Mus musculus Fads2, Acyl-CoA 6-desaturase

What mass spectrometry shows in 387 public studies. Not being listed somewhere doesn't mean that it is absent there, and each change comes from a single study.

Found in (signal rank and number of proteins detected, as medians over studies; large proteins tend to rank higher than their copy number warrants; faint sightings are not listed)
• hippocampal neurons [#660 of 7300 (2 studies, 620 to 700)]
• KP-1 cells [#540 of 3600 (1 study)]
• podocytes [#920 of 7400 (1 study)]
• KPK cells [#700 of 3700 (1 study)]
• spinal cord stem cell cultures [#820 of 4900 (1 study)]
• astrocytes [#1100 of 6800 (2 studies, 1000 to 1100)]
• brainstem [#990 of 5000 (2 studies, 870 to 1100)]
• AML12 cells [#940 of 4100 (3 studies, 880 to 1900)]
• BMA3.1A7 cells [#1100 of 5500 (1 study)]
• lymph node fibroblastic reticular cells [#810 of 2800 (1 study)]
• spinal cord neural stem cells [#1200 of 5400 (1 study)]
• neural stem cells [#1100 of 4000 (3 studies, 1000 to 1800)]
• intestinal organoids [#1200 of 5300 (2 studies, 1000 to 1400)]
• MEF cells [#1300 of 5100 (1 study)]
• cortical cultures [#1200 of 4200 (1 study)]
• testis [#1400 of 5500 (8 studies, middle half 800 to 1800)]
• liver [#1300 of 4800 (89 studies, middle half 1000 to 1800)]
• sperm [#1200 of 4200 (3 studies, 1000 to 1300)]
• Hoxb8 progenitor cells [#1300 of 4800 (1 study)]
• cortical neurons [#1400 of 4900 (9 studies, middle half 1300 to 1700)]
• colon epithelium (Mus musculus with Citrobacter rodentium) [#1600 of 6300 (1 study)]
• lung adenocarcinoma cells [#1500 of 5500 (1 study)]
• NCU10K cells [#1300 of 3600 (1 study)]
• head [#1600 of 5800 (1 study)]
• cortico-hippocampal neurons [#1300 of 3800 (1 study)]
• pancreatic epithelial cells [#1600 of 5400 (1 study)]
• IMG microglial cells [#2000 of 7700 (2 studies, 1600 to 2400)]
• cortical projection neurons [#860 of 1400 (1 study)]
• somites [#2000 of 7500 (1 study)]
• RAW264.7 cells [#1600 of 5100 (4 studies, 1300 to 2700)]
• mixed forebrain culture [#1300 of 3300 (1 study)]
• Th2 cells [#1900 of 7200 (2 studies, 1300 to 2600)]
• retinal progenitor cells [#1600 of 4700 (1 study)]
• anterior presomitic mesoderm [#2000 of 7500 (1 study)]
• pancreatic cancer cells [#2000 of 7100 (1 study)]
• B16-F10 cells [#2000 of 7400 (1 study)]
• MIN6 cells [#1800 of 5600 (2 studies, 1400 to 2200)]
• Neuro-2a cells [#1700 of 5200 (2 studies, 1700 to 1800)]
• embryonic cerebral cortex [#1900 of 6200 (2 studies, 1600 to 2300)]
• posterior presomitic mesoderm [#2100 of 7400 (1 study)]
• Ba/F3 cells [#1800 of 4900 (3 studies, 1400 to 1800)]
• embryonic fibroblasts [#1800 of 5300 (24 studies, middle half 1500 to 2700)]
• NIH-3T3 cells [#1900 of 5700 (5 studies, 1600 to 3700)]
• Pfa1 cells [#1600 of 4100 (1 study)]
• calvarial osteoblasts [#1800 of 4800 (1 study)]
• J774A.1 cells [#2000 of 5900 (1 study)]
• GT1-7 cells [#1600 of 3700 (1 study)]
• fibroblasts [#2100 of 6400 (2 studies, 1800 to 2500)]
• CD8+ T cells [#2200 of 6800 (4 studies, 1700 to 2800)]
• γδT17 cells [#2100 of 6100 (1 study)]
• cardiac endothelial cells [#1200 of 2100 (1 study)]
• forebrain [#2400 of 7600 (1 study)]
• embryo head [#2400 of 7400 (1 study)]
• primary myoblasts [#1800 of 4100 (1 study)]
• cancer-associated fibroblasts [#2100 of 5500 (1 study)]
• MutuDC cells [#2300 of 6400 (1 study)]
• dorsal root ganglion [#2500 of 7900 (3 studies, 1900 to 3600)]
• small cell lung cancer cells [#2200 of 5700 (1 study)]
• brain endothelial cells [#2000 of 4900 (4 studies, 2000 to 2300)]
• skin fibroblasts [#2100 of 5400 (1 study)]
• primary neurons [#2800 of 9200 (1 study)]
• C2C12 cells [#2300 of 6100 (2 studies, 1700 to 2800)]
• spermatocytes [#2500 of 7000 (1 study)]
• hepatocytes [#2500 of 6600 (3 studies, 1800 to 2700)]
• colon (Mus musculus with Citrobacter rodentium) [#2100 of 4700 (1 study)]
• neocortex [#2200 of 5100 (1 study)]
• fetal liver HSPCs [#1900 of 3800 (1 study)]
• cerebral microvessels [#1500 of 2300 (1 study)]
• MPC3 cells [#1600 of 2500 (1 study)]
• intestinal epithelial cells [#2700 of 7300 (1 study)]
• tenocytes [#2500 of 6200 (1 study)]
• colon [#2800 of 7500 (5 studies, 2200 to 4300)]
• cortical neurons (Mus musculus with West Nile virus) [#2200 of 4800 (1 study)]
• Y1 cells [#1900 of 3400 (1 study)]
• Pfa1 embryonic fibroblasts [#1700 of 2800 (1 study)]
• LM3 cells [#2500 of 5800 (1 study)]
• immortalized bone marrow-derived macrophages [#2400 of 5100 (1 study)]
• embryo [#2500 of 5700 (1 study)]
• distal colon [#2600 of 6000 (1 study)]
• spermatogonia [#2600 of 5900 (2 studies, 2100 to 3100)]
• cerebral cortex [#2500 of 5300 (4 studies, 1600 to 5800)]
• spinal cord [#2400 of 5100 (2 studies, 1300 to 3600)]
• cortical astrocytes [#2800 of 6500 (1 study)]
• immortalized macrophages [#2400 of 4900 (1 study)]
• embryonic stem cells [#2600 of 5500 (14 studies, middle half 2400 to 3100)]
• ML-1 cells [#2900 of 7100 (1 study)]
• cortex [#2800 of 6700 (1 study)]
• hypothalamus [#3000 of 7100 (3 studies, 2200 to 3500)]
• E0771 cells [#2700 of 6000 (1 study)]
• neuroblastoma tumor [#3200 of 8200 (2 studies, 2400 to 4100)]
• bone marrow-derived macrophages [#3000 of 7100 (2 studies)]
• cultured hippocampal neurons [#2400 of 4400 (1 study)]
• colon epithelial cells [#2500 of 4700 (5 studies, 1700 to 4100)]
• Hepa 1-6 cells [#3200 of 7800 (1 study)]
• kidney medullary cells [#2400 of 4200 (1 study)]
• T cells [#3000 of 6800 (2 studies, 2500 to 3500)]
• mIMCD-3 cells [#2600 of 5100 (2 studies, 2200 to 3000)]
• gastruloids [#2700 of 5000 (1 study)]
• lung tumor [#2600 of 5000 (2 studies, 1700 to 3600)]
• CLU177 cells [#2400 of 4100 (1 study)]
• ovary [#3200 of 6900 (2 studies, 2800 to 3600)]
• corpus callosum [#2700 of 5100 (2 studies, 2200 to 3300)]
• thalamus [#3600 of 8800 (1 study)]
• pluripotent stem cells [#3400 of 7000 (1 study)]
• hippocampus [#3200 of 6300 (14 studies, middle half 2600 to 3400)]
• kidney [#3300 of 6600 (9 studies, middle half 3100 to 4300)]
• small intestine epithelium [#2700 of 4200 (2 studies, 2000 to 3300)]
• inhibitory forebrain neurons [#2500 of 3800 (1 study)]
• cytotoxic T cells [#3300 of 6600 (5 studies, 2900 to 4200)]
• jejunum [#3400 of 6700 (2 studies, 1900 to 4900)]
• brain [#3200 of 6000 (25 studies, middle half 2300 to 3600)]
• small intestine [#3000 of 5200 (1 study)]
• cortical cultures (Mus musculus with Human alphaherpesvirus 1) [#2700 of 4100 (1 study)]
• hematopoietic progenitor cells [#3400 of 6600 (1 study)]
• Th17 cells [#3300 of 6000 (1 study)]
• lung [#3500 of 6800 (6 studies, 2900 to 6700)]
• NSC-34 cells [#3400 of 6300 (1 study)]
• kidney tubules [#3400 of 6100 (2 studies)]
• liver-recruited macrophages [#3000 of 4600 (1 study)]
• mast cells [#3600 of 6600 (1 study)]
• cerebellum [#3500 of 6000 (5 studies, 1300 to 4700)]
• pancreatic cancer organoids [#3300 of 5100 (1 study)]
• pancreas [#4000 of 7400 (2 studies, 3800 to 4200)]
• large intestine [#4000 of 7300 (1 study)]
• spleen [#4300 of 8100 (4 studies, 2900 to 5000)]
• B cells [#4200 of 7500 (1 study)]
• ileum [#3800 of 6100 (1 study)]
• retina [#3800 of 6100 (3 studies, 2500 to 4100)]
• cultured microglia [#4100 of 7000 (1 study)]
• sciatic nerve [#4100 of 7000 (3 studies, 3500 to 4400)]
• striatum [#4400 of 7800 (3 studies, 3100 to 4800)]
• muscle stem cells [#4100 of 6900 (1 study)]
• microglia [#4600 of 8300 (2 studies, 4600 to 4700)]
• blood progenitor cells [#4700 of 8300 (1 study)]
• bone marrow [#4600 of 7600 (2 studies, 3500 to 5800)]
• thoracic aorta [#4900 of 7900 (1 study)]
• intestine [#5000 of 8000 (1 study)]
• thymus [#5100 of 8000 (1 study)]
• hepatoma cells [#5700 of 8600 (1 study)]

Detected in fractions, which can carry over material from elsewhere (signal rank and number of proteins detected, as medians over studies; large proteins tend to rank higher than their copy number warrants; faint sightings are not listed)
• bone marrow, membranes [#920 of 8500 (1 study)]
• J774 macrophages, light membranes [#640 of 3100 (1 study)]
• liver, nuclear extract [#940 of 6500 (1 study)]
• liver, mitochondria [#680 of 2700 (1 study)]
• small intestinal epithelial cells, membranes [#1200 of 6400 (1 study)]
• GT1-7 cells, light organelle pellet [#880 of 3500 (1 study)]
• GT1-7 cells, mitochondria [#880 of 3400 (1 study)]
• liver, membranes [#920 of 3500 (1 study)]
• liver, cytoplasm [#1300 of 6600 (1 study)]
• hepatic stellate cells, membranes [#1000 of 3900 (1 study)]
• cortical neuron soma, soma [#1500 of 5800 (1 study)]
• C2C12 cells, cytoplasm [#1900 of 6900 (1 study)]

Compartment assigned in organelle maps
• endoplasmic reticulum [cortical neurons, primary neurons]
• endoplasmic reticulum and golgi apparatus [E14TG2a cells]

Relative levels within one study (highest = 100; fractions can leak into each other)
• liver 100, brain 22, kidney 20
• liver 100, brain 35, kidney 28
• liver 100, spleen 59, brain 52, small intestine 49, down to gonadal adipose tissue 14
• dorsal root ganglion 100, dorsal spinal cord 59, sciatic nerve 35
• fractions of neural stem cells: whole 100, nucleus 93, cytosol 29
• fractions of 4T1 cells: blebbisomes 100, large extracellular vesicles 23, motile vesicles 20, 2800 g pellet 19, down to small extracellular vesicles 7

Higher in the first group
• activated vs naive [primary B cells from mouse lymph nodes]: quantified only in Activated control (n=3)
• anti-CD40 + IL-4 (40 h) vs naive [B cells purified from lymph nodes of adult C57BL/6 mice]: quantified only in CD40 + IL-4 (n=3)
• anti-IgM + anti-CD40 (40 h) vs naive [B cells purified from lymph nodes of adult C57BL/6 mice]: quantified only in IgM + CD40 (n=3)
• anti-IgM + anti-CD40 + IL-4 (40 h) vs naive [B cells purified from lymph nodes of adult C57BL/6 mice]: quantified only in IgM + CD40 + IL-4 (n=3)
• anti-IgM + IL-4 (40 h) vs naive [B cells purified from lymph nodes of adult C57BL/6 mice]: quantified only in IgM + IL-4 (n=3)
• methyl beta-cyclodextrin (24 h) vs vehicle [membrane fraction of bone marrow cells from INR leukemic mice cultured ex vivo]: 2-fold (n=3)
• FOXK1 overexpression vs empty vector, non-stimulated [primary CD4+ T cells from mice transduced with a Foxk1 vector vs primary CD4+ T cells from mice transduced with an empty vector]: 1.7-fold (n=4)
• Dot1l knockout vs wild type [mouse CD8 T cells activated and expanded in culture for 8 days]: 1.8-fold (n=4)
• CD3/CD28 stimulation for 48 h vs not stimulated, Foxk1 knockout [CD8+ T cells from wild-type mice]: quantified only in KO 48 h (n=4)
• wild-type C. rodentium-attached cells (6 dpi) vs uninfected [EpCAM+ colonic epithelial cells sorted from distal colon of C57BL/6 mice]: 1.7-fold (n=3)
• CRM12 C. rodentium-attached cells (6 dpi) vs uninfected [EpCAM+ colonic epithelial cells sorted from distal colon of C57BL/6 mice]: 2-fold (n=3)
• CYLD-deficient vs wild-type, day 4 of reprogramming [mouse embryonic fibroblasts and early iPSC colonies during reprogramming with Yamanaka factors]: 1.7-fold (n=3)
• 48 h of epiblast-like cell induction vs untreated [mouse embryonic stem cells (E14TG2a) differentiated towards epiblast-like cells]: 3.4-fold (n=4)
• 72 h of epiblast-like cell induction vs untreated [mouse embryonic stem cells (E14TG2a) differentiated towards epiblast-like cells]: 3.4-fold (n=4)
• epiblast-like cells (48 h differentiation) vs naive embryonic stem cells, both wild type [epiblast-like cells differentiated for 48 h from mouse J1 embryonic stem cells vs naive mouse J1 embryonic stem cells cultured in 2i/LIF]: 2.2-fold (n=3)
• 48 h vs 0 h [mouse embryonic stem cell-derived gastruloids]: 2.9-fold (n=3)
• 72 h vs 0 h [mouse embryonic stem cell-derived gastruloids]: 2.6-fold (n=3)
• 96 h vs 0 h [mouse embryonic stem cell-derived gastruloids]: 2.8-fold (n=3)
• 120 h vs 0 h [mouse embryonic stem cell-derived gastruloids]: 2.6-fold (n=3)
• LPS (6 h) vs untreated, in MARCKS knockout cells [immortalized mouse macrophages with CRISPR MARCKS knockout]: 1.7-fold (n=3)
• wild-type Citrobacter rodentium infection vs uninfected [intestinal epithelial cells isolated from the colon of mice]: 2.2-fold (n=2)
• infection with Citrobacter rodentium lacking Map and EspF vs uninfected [intestinal epithelial cells isolated from the colon of mice]: 2-fold (n=2)
• 4 weeks vs 1 week of age [kidney of C57BL/6J mice]: 2-fold (n=10)
• DEN-induced tumor vs saline-treated liver [mitochondria isolated from liver of adult C3H/HeJ mice]: 3.6-fold (n=8)
• DEN-induced tumor vs nontumor tissue of DEN-treated mice [mitochondria isolated from liver of adult C3H/HeJ mice]: 4.5-fold (n=9)
• CDAHFD vs regular chow [liver of mice]: 2.1-fold (n=6)
• Coasy ASO vs control ASO, both on CDAHFD [liver of mice]: 1.7-fold (n=6)
• IMT vs vehicle, both on a high-fat diet [liver tissue of adult male C57BL/6N mice on a high-fat diet]: 1.7-fold (n=3)
• IMT vs vehicle, both on a high-fat diet [ultrapure mitochondria isolated from liver of adult male C57BL/6N mice on a high-fat diet]: 1.8-fold (n=3)
• high-fat diet vs normal chow diet [liver of adult male C57BL/6J mice]: 2.1-fold (n=2)
• lanifibranor (30 mg/kg, 21 days) vs vehicle [liver of female Lal-/- (lysosomal acid lipase-deficient) mice]: 3.2-fold (n=4)
• high-fat diet vs regular chow diet, 6 months [liver of Ldlr-deficient mice]: 2.9-fold (n=6)
• p62 S351A knock-in vs p62 wild type, both with hepatocyte Atg7 knockout [cytoplasmic fraction of livers from 3-month-old C57BL/6 mice]: 2.2-fold
• p62 T352A knock-in vs p62 wild type, both with hepatocyte Atg7 knockout [cytoplasmic fraction of livers from 3-month-old C57BL/6 mice]: 1.8-fold
• high-fat diet vs normal chow diet [liver of mice]: 1.9-fold (n=8)
• bleomycin vs saline, in Vcan heterozygous mice [lung tissue of mice]: 1.9-fold (n=3)
• 450 mOsm/l medium vs 350 mOsm/l control, both at 37 °C [quiescent primary lung fibroblasts from mice, grown to confluence in culture]: 1.4-fold (n=2)
• 32 °C vs 37 °C, both in 350 mOsm/l medium [quiescent primary lung fibroblasts from mice, grown to confluence in culture]: 1.4-fold (n=2)
• day 3 vs day 1 after plating, Erk1 R84H [NIH3T3 mouse fibroblast stable clones expressing human Erk1]: 1.9-fold (n=3)
• treated vs untreated [proximal colon of mice]: 2.1-fold (n=8)
• round spermatids vs late diplotene spermatocytes [sorted male germ cells from mouse testis]: 4.3-fold (n=3)
• Mov10l1 conditional knockout vs littermate control [testes of adult mice]: 1.7-fold (n=5)

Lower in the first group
• 50 uM H2O2 for 6 h vs untreated [mouse 661W photoreceptor-derived cells]: 1.5-fold (n=3)
• 50 uM H2O2 for 12 h vs untreated [mouse 661W photoreceptor-derived cells]: 1.9-fold (n=3)
• Eif4a1 knockout vs wild type [splenic B cells from Cd23-cre mice activated for 24 h on CD40L-expressing feeder cells with IL-4]: 16-fold (n=3)
• rapamycin vs no rapamycin, both with anti-IgM + anti-CD40 + IL-4 [primary B cells from mouse lymph nodes, activated in culture]: quantified only in IgM+CD40+IL-4 (n=3)
• quizartinib (24 h) vs untreated [mouse Ba/F3 cells expressing FLT3-ITD with the insertion in the juxtamembrane domain]: 3.3-fold (n=4)
• quizartinib (24 h) vs untreated [mouse Ba/F3 cells expressing FLT3-ITD with the insertion in the tyrosine kinase domain]: 5-fold (n=4)
• midostaurin (100 nM, 24 h) vs untreated [subcellular fractions of mouse Ba/F3 cells expressing FLT3-ITD in the juxtamembrane domain]: 2.8-fold (n=4)
• 4 weeks vs 1 week of age [brain of C57BL/6J mice]: 4.1-fold (n=9)
• 24 h starvation vs untreated [cultured Kras-driven mouse cancer cells (PMXS vector control line)]: 1.6-fold (n=3)
• CD3/CD28 activation for 24 h vs non-stimulated, empty vector [primary CD4+ T cells from mice transduced with an empty vector]: 1.7-fold (n=4)
• Tmed10 knockout vs non-targeting control sgRNA [anti-CD3-activated CD8 T cells from spleens of OT-I/Cas9 mice, expanded in culture]: 1.6-fold (n=6)
• C. rodentium-attached vs non-attached cells, wild-type infection at 6 dpi [EpCAM+ colonic epithelial cells sorted from distal colon of C57BL/6 mice]: 2-fold (n=3)
• C. rodentium-attached vs non-attached cells, CRM12 infection at 6 dpi [EpCAM+ colonic epithelial cells sorted from distal colon of C57BL/6 mice]: 1.4-fold (n=3)
• Beng50 vs untreated, wild-type cells [cultured mouse cells with wild-type ZNG1]: 2.4-fold (n=4)
• ZNG1 mutant vs wild type, both with Beng50 [cultured mouse cells with mutant ZNG1 vs cultured mouse cells with wild-type ZNG1]: 1.9-fold (n=4)
• Usp30 knockout vs wild type, IL-2 maintained [in vitro activated cytotoxic T lymphocytes from mouse, maintained in IL-2]: 3.3-fold (n=4)
• Usp30 knockout vs wild type, both restimulated with anti-CD3 for 4.5 h [in vitro activated cytotoxic T lymphocytes from mouse, maintained in IL-2]: 2.7-fold (n=4)
• Usp30 knockout vs wild type, both restimulated with anti-CD3 for 4.5 h plus cycloheximide [in vitro activated cytotoxic T lymphocytes from mouse, maintained in IL-2]: 4.5-fold (n=4)
• day 3 vs day 0 of reprogramming, CYLD-deficient [mouse embryonic fibroblasts and early iPSC colonies during reprogramming with Yamanaka factors]: 1.8-fold (n=3)
• 1.5 mM IMT (48 h) vs untreated control [mouse embryonic fibroblasts]: 1.9-fold (n=4)
• serum/LIF steady state vs 2iL ground state [mouse E14Tg2a embryonic stem cells]: 1.6-fold (n=3)
• 2iL to serum/LIF for 1 day vs 2iL [mouse E14Tg2a embryonic stem cells]: 2.2-fold (n=3)
• Elp3 knockout vs control, both DMSO [mouse EPP2 pancreatic cancer cells with doxycycline-induced Cas9]: 1.8-fold (n=5)
• Ctu1 knockout vs control, both with 50 nM rapamycin [mouse EPP2 pancreatic cancer cells with doxycycline-induced Cas9]: 3.2-fold (n=5)
• Elp3 knockout vs control, both with 50 nM rapamycin [mouse EPP2 pancreatic cancer cells with doxycycline-induced Cas9]: 4-fold (n=5)
• 50 nM rapamycin (40 h) vs DMSO in Ctu1 knockout cells [mouse EPP2 pancreatic cancer cells with doxycycline-induced Cas9]: 3.1-fold (n=5)
• 50 nM rapamycin (40 h) vs DMSO in Elp3 knockout cells [mouse EPP2 pancreatic cancer cells with doxycycline-induced Cas9]: 3-fold (n=5)
• day 4 neutrophils vs day 0 progenitors, control cells [neutrophils differentiated from mouse Hoxb8 cells for 4 days vs mouse Hoxb8 cell-derived progenitors, before differentiation]: 4.4-fold (n=3)
• LPS (24 h) vs untreated, in wild type cells [immortalized adult-derived mouse microglial (IMG) cells]: 2-fold (n=3)
• LPS (24 h) vs untreated, in Kdm5b knockout cells [immortalized adult-derived mouse microglial (IMG) cells]: 1.6-fold (n=3)
• differentiated enterocyte-like state (Wnt inhibition with IWP-2) vs crypt-like state (Wnt stimulation with CHIR99021) [mini-gut organoids grown from mouse Lgr5+ intestinal stem cells in Matrigel]: 5-fold (n=3)
• differentiated (Wnt inhibition, IWP-2) vs crypt-like (Wnt stimulation, CHIR99021) [mini-gut organoids grown in Matrigel from mouse Lgr5+ intestinal stem cells]: 4.9-fold (n=3)
• sepsis-associated acute kidney injury vs sepsis without kidney injury, both 24 h after LPS [kidney of adult male C57BL/6 mice]: 2.5-fold (n=6)
• ischemia-reperfusion injury vs sham, both on control diet [kidney of male mice]: 1.7-fold (n=3)
• Slc33a1 knockout with empty vector vs Slc33a1 cDNA add-back [Slc33a1 knockout KPK mouse lung cancer cells]: 1.5-fold (n=3)
• Apc/Smad4 intestinal cancer cachexia vs wild-type littermates, females [liver of C57BL/6N-background mice]: 2.8-fold (n=2)
• Apc/Smad4 intestinal cancer cachexia vs wild-type littermates, males [liver of C57BL/6N-background mice]: 1.4-fold (n=2)
• SEKI melanoma xenograft cachexia vs tumour-free controls, females [liver of BALB/c nude mice]: 1.4-fold (n=2)
• CGI-58 ASO vs control ASO, both on CDAHFD [liver of mice fed a choline-deficient, L-amino acid-defined, high-fat diet]: 1.8-fold (n=6)
• HPRT1 DsiRNA lipid nanoparticles vs no lipid nanoparticles, LDLR knockout [liver of mice]: 1.6-fold (n=3)
• hepatocyte Tsc1 knockout with RagA GTP vs wild type [livers of adult female mice after 24 h fasting]: 2.1-fold (n=4)
• liver-specific Lonp1 knockout vs wild type [liver of mice]: 2.2-fold (n=3)
• arachidonic acid-rich ARASCO oil diet vs standard HFFC diet, in Faah S268D knock-in mice [liver of adult mice fed a high-fat, high-fructose, high-cholesterol (HFFC) diet]: 2.7-fold (n=7)
• hepatocyte-specific Atg7 knockout vs control [cytoplasmic fraction of livers from 3-month-old C57BL/6 mice]: 1.5-fold
• C26 tumour-bearing cachexia vs PBS control, both vehicle-treated [liver of adult male CD2F1 mice]: 1.7-fold (n=4)
• Neisseria OMVs (50 µg/mL, 24 h) vs PBS [mouse macrophages in culture]: 3.6-fold (n=3)
• IgE and IL-4 vs untreated [cultured primary mouse mast cells]: 1.5-fold (n=4)
• IgE and IL-33 vs untreated [cultured primary mouse mast cells]: 1.6-fold (n=4)
• low arginine vs normal arginine medium, both with DMSO [mouse MBEC4 brain microvascular endothelial cells]: 1.5-fold (n=3)
• Ndufs4 knockout vs non-targeting control [allograft tumors of mouse melanoma cells grown in C57BL/6 mice]: 2.1-fold (n=4)
• APP NL-G-F knock-in vs wild type, 6 months old [CD11b-positive microglia isolated from cerebrum of mice]: 7.6-fold (n=3)
• CpG vs mock [MutuDC dendritic cell line from mouse]: 1.5-fold (n=3)
• bafilomycin A1 vs mock [MutuDC dendritic cell line from mouse]: 2-fold (n=3)
• Mettl9 knockout vs wild type [neural stem cells differentiated in culture from mouse E14 embryonic stem cells]: 1.5-fold (n=3)
• cycloheximide vs control [mouse NIH/3T3 fibroblasts]: 1.8-fold (n=4)
• siRNA knockdown vs negative control siRNA [cultured NG2-positive pericytes from mouse skin]: 1.9-fold (n=3)
• IFN-γ and LPS (24 h) vs untreated [mouse RAW264.7 macrophage cell line]: 6.1-fold (n=3, technical repeats)
• IFN-γ activation vs resting [phagosomes isolated from RAW264.7 mouse macrophages]: quantified only in resting (n=3)
• LPS vs untreated, in ROSA control knockout cells [RAW264.7-Dox-Cas9 mouse macrophage cells with Cas9 induced by doxycycline]: 1.5-fold (n=3)
• 14-week-old vs 4-week-old females [sciatic nerve of C57BL/6J mice]: 2.2-fold (n=3)
• imiquimod with vehicle gel vs vehicle gel only [back skin of adult mice]: 4.3-fold (n=6)
• dietary restriction vs ad libitum feeding [small intestinal crypts of young mice]: 1.9-fold (n=4)
• zygotene vs leptotene spermatocytes [sorted male germ cells from mouse testis]: 4.6-fold (n=3)
• early diplotene vs late pachytene spermatocytes [sorted male germ cells from mouse testis]: 2.8-fold (n=3)
• retinoic acid (36 h) vs untreated [in vitro cultured undifferentiated spermatogonia from mouse testis]: 1.5-fold (n=3)
• 4 weeks vs 1 week of age [spleen of C57BL/6J mice]: 2-fold (n=10)
• 8 weeks vs 4 weeks of age [spleen of C57BL/6J mice]: 2.5-fold (n=10)
• hypoxia vs normoxia, wild type [murine T cells]: 2-fold (n=4)

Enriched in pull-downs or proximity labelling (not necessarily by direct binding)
• astrocyte TurboID endfoot pull-down vs tdTomato control pull-down, both PBS-injected [streptavidin pull-downs of biotinylated proteins from isolated cortical blood vessels of adult mice with astrocyte-specific AAV expression]: quantified only in TurboID PBS (n=3)
• microcystin-LR beads vs empty beads, double knockout cells [microcystin-LR bead pull-downs from mouse embryonic fibroblasts]: 2.2-fold (n=3)
• ATG7(2) pull-down vs empty vector pull-down [anti-FLAG pull-downs from Atg7 knockout mouse embryonic fibroblasts]: 2.9-fold (n=3)
• Pdzd8-3xHA knock-in pull-down vs wild-type (untagged) pull-down [anti-HA pull-downs from neocortex of postnatal day 10 mice]: 11-fold (n=3)
• Anxa1-Cre APEX2 pull-down vs Cre-negative control, Lrrk2 G2019S vehicle [streptavidin pull-downs of APEX2-biotinylated proteins from the striatum of adult mice with Anxa1-Cre-targeted dopamine axons]: quantified only in G2019S vehicle (n=3)

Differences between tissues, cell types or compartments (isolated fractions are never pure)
• MoVes vs small EVs [extracellular vesicles from mouse 4T1 breast cancer cells]: 2.9-fold higher (n=3)
• brain capillary fraction vs whole brain lysate [Mus musculus]: 1.6-fold lower (n=4)
• isolated brain endothelial cells vs full brain tissue [Mus musculus]: 2.6-fold higher (n=4)
• dorsal spinal cord vs dorsal root ganglia [Mus musculus]: 1.7-fold lower (n=6)
• villi vs crypts, both pair-fed [Mus musculus]: 5.9-fold lower (n=7)
• kidney vs liver, ZT4 [Mus musculus nuclear extract]: 12-fold lower (n=3)
• kidney vs liver, ZT7 [Mus musculus nuclear extract]: 21-fold lower (n=3)
• kidney vs liver, ZT10 [Mus musculus nuclear extract]: 6-fold lower (n=3)
• Lgr5-high cells vs Lgr5-low cells [Mus musculus]: 1.6-fold higher (n=12)
• liver vs brain [Mus musculus]: 4.6-fold higher (n=2)
• liver vs brain [Mus musculus]: 2.8-fold higher (n=2)
• lung vs liver [Mus musculus membranes]: 7.1-fold lower (n=3)
• lung vs liver, ZT7 [Mus musculus nuclear extract]: 15-fold lower (n=3)
• lung vs liver, ZT10 [Mus musculus nuclear extract]: 13-fold lower (n=3)
• nucleus vs cytosol [mouse neural stem cells]: 3.1-fold higher (n=4)

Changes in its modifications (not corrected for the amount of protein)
• S11 phosphorylation (Q9Z0R9): pilocarpine-induced status epilepticus vs mock treatment, both 24 h after, diazepam given to both [hippocampus of adult male C57BL/6N mice]: 2.6-fold lower (n=4)